**CBLIF FAD/NAD(P)-binding domain-containing protein, Felis catus**

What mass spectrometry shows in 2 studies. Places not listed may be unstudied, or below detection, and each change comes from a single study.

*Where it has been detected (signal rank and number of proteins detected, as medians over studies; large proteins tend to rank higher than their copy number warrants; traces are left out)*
- renal medulla; #560 of 2400 (1 study)
- renal cortex; #590 of 2600 (1 study)

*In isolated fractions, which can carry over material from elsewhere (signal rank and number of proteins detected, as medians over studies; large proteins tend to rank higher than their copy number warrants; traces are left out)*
- kidney, amyloid fibril extract; #94 of 390 (1 study)